# Triticum aestivum LOC123049460, Glutathione S-transferase [A0A3B5XZG4]

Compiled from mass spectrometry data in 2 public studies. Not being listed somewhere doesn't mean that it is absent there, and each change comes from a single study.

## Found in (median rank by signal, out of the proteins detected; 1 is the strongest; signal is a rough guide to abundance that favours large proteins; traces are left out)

- root: no. 1500 of 6100 (1 study)
- leaf: no. 1400 of 4100 (1 study)

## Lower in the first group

- drought (20% PEG-6000, 8 days) vs control [leaves of hydroponically grown wheat seedlings (cultivar Leningradskaya 6)]: 1.8x (n=3)